Proteome of primary chronic lymphocytic leukemia cells from human patients [1-426 of 4264]

Chronic lymphocytic leukemia (CLL) is a cancer of mature B lymphocytes that build up in the blood, bone marrow and lymphoid tissues. These cells were taken from patients whose disease spanned a range of proliferative drive, a measure of how strongly the leukemic cells are pushed to divide, and were profiled as whole-cell lysates by data-independent acquisition mass spectrometry. Values here are pooled across all patients, so the list describes a typical CLL cell and not any one case.

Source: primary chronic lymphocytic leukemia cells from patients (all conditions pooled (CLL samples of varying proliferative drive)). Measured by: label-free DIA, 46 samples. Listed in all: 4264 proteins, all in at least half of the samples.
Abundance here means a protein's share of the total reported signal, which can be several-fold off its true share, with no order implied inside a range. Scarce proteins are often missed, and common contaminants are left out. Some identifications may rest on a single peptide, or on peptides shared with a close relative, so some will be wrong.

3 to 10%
ACTB/ACTG1
H1-3
H2AC11/H2AC20/H2AC18/…
H2BC18/H2BC9
H3C1/H3-3A/H3C15
H4C1

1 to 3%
H2BC3/H2BC21

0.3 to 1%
ATP5F1A
CFL1
CORO1A
EEF1A1
ENO1
GAPDH
H1-5
H2AZ1/H2AZ2
HNRNPA2B1
HNRNPC
HNRNPK
MIF
PFN1
PKM
PPIA
PRDX1
RAN
TPI1
VIM
YWHAZ

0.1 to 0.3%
ACTBL2
AHNAK
ALDOA
ANP32A
ANXA5
APEX1
ARHGDIB
ARRDC5
ATP5F1B
CALR
CAP1
CLIC1
CS
EEF2
ENO2
FUS
GSTP1
H1-4
H2AC21
HADHB
HMGB1
HNRNPA1
HNRNPA3
HNRNPD
HNRNPH1
HNRNPL
HNRNPM
HNRNPR
HNRNPU
HSP90AA1
HSP90AB1
HSPA1A/HSPA1B
HSPA8
HSPD1
HSPE1
LCP1
LDHA
LMNB1
LMNB2
LTA4H
MACROH2A1
MDH1
MDH2
MSN
MYH9
MYL6
NCL
NME9
NPM1
PARK7
PCBP1
PCBP2
PDIA3
PEBP1
PGK1
PHB1
PPIB
PTPN6
RAC1
RAC2
RBMX
RDX
RPL6
RPLP2
RPP38
RPS2
RPS27A
RPS3
RPS6
SET
SFPQ
SH3BGRL3
SLC25A3
SLC25A6
SRSF1
SRSF3
SUB1
SUMO3
TALDO1
TMPO
TMT1A
TPM4
TUBA1B
TUBB
TUBB4B
UBE2N
XRCC5
XRCC6
YWHAB

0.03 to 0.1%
ACAA2
ACADM
ACO2
ACTN4
ACTR2
ACTR3
AHCY
AK2
AKR1B1
ALDH9A1
ALOX5AP
ANP32B
ANXA11
ANXA2
ANXA6
API5
APRT
ARF3/ARF1
ARHGAP17
ARHGDIA
ARL6IP5
ARPC1B
ARPC2
ARPC3
ARPC4
ARPC5
ATP5F1C
ATP5F1D
ATP5ME
ATP5MG
ATP5PD
ATP5PO
BANF1
BCAP31
CALM1/CALM2/CALM3
CAND1
CANX
CAPG
CAPN1
CAPNS1
CAPZA1
CAPZB
CBX3
CCT2
CCT3
CCT6A
CCT7
CCT8
CDC37
CKAP4
CLTC
CNDP2
CNN2
COTL1
COX4I1
COX5B
COX6B1
COX7A2
COX7C
CRYZ
CSK
CSTB
CYCS
DAZAP1
DBI
DBNL
DDT
DDX1
DDX17
DDX39B
DDX5
DECR1
DEFA3
DEK
DHX15
DHX9
DLST
ECH1
EEF1G
EIF4A1
EIF4A3
ELAVL1
ERP29
ESYT1
ETFA
ETFB
EWSR1
EZR
FBL
FERMT3
FKBP1A
FLNA
FUBP1
GANAB
GDI2
GLO1
GLOD4
GLUD1
GMFG
GNAI2
GNB2
GOT2
GPI
GRB2
GSR
GSTO1
GTPBP4
HABP2
HADH
HADHA
HBB
HCLS1
HDGF
HK1
HLA-B
HLA-C
HLA-DRA
HLA-DRB1
HMGA1
HMGB2
HMGB3
HMGN3
HNRNPDL
HNRNPF
HNRNPUL2
HP1BP3
HSP90AB4P
HSP90B1
HSPA4
HSPA5
HSPA9
IDH2
IFI16
IL16
ILF2
ILF3
IMMT
IQGAP1
KDM4B
KHDRBS1
KHSRP
LASP1
LDHB
LGALS1
LSM3
LSP1
LYZ
MAGOH
MATR3
MECP2
MRTO4
MT-ATP6
MT-CO2
MYH11
MYL12B/MYL12A
MYL9
NAGK
NDUFA4
NME2
NONO
NOP56
NOP58
PA2G4
PARP1
PDCD4
PDHA1
PDHB
PDIA6
PFKL
PGAM1
PGD
PGLS
PGM2
PHB2
PPIAL4C
PRDX2
PRDX3
PRDX5
PRDX6
PRKCSH
PRKDC
PRPF19
PSAP
PSMA1
PSMA3
PSMA4
PSMA5
PSMA6
PSMA7
PSME1
PSME2
PTBP1
PTGES3
PTMA
PTPRC
PTPRCAP
RAB11B
RAB7A
RACK1
RAD23B
RAP1A
RBM8A
RECQL
RHOA
RNH1
RPL10A
RPL12
RPL13
RPL14
RPL15
RPL17
RPL18
RPL18A
RPL22
RPL23
RPL23A
RPL26L1
RPL27A
RPL28
RPL29
RPL3
RPL30
RPL31
RPL35A
RPL4
RPL5
RPL7
RPL7A
RPL8
RPLP0
RPN1
RPS12
RPS13
RPS14
RPS15A
RPS16
RPS18
RPS19
RPS20
RPS21
RPS23
RPS25
RPS27L
RPS28
RPS3A
RPS4X
RPS7
RPS8
RPS9
RPSA
S100A4
S100A6
SARNP
SEPTIN6
SEPTIN7
SEPTIN9
SERPINB1
SERPINB9
SF3B1
SH3BGRL
SHMT2
SLC25A11
SLC25A24
SLC25A5
SNRNP70
SNRPB/SNRPN
SNRPD2
SNRPD3
SNRPGP15/SNRPG
SNU13
SOD1
SQOR
SRP9
SRSF2
SRSF6
SRSF7
SSB
ST13
STIP1
STX7
SUCLG1
TAGLN2
TAPBP
TCEA1
TCL1A
TKT
TLN1
TMEM109
TMSB4X
TPM3
TRIM28
TUBA4A
TUFM
TXN
U2AF2
UBA1
UBE2D3
UBE2I
UBE2V1
UQCRC1
UQCRC2
VCP
VDAC1
VDAC2
WDR1
Y-FGCZCont00113
Y-FGCZCont00272
YWHAE
YWHAG
YWHAQ

Core and linker histones lead the list, followed by cytoplasmic actin and glycolytic enzymes such as GAPDH, triosephosphate isomerase and enolase. This fits small, quiescent lymphocytes that have a large nucleus and little cytoplasm. Leukocyte-restricted cytoskeletal regulators, including coronin-1A, plastin-2 and Rho GDP-dissociation inhibitor 2, rank high, while the T-cell receptor component CD3 epsilon sits near the bottom, consistent with a B-cell-dominated population.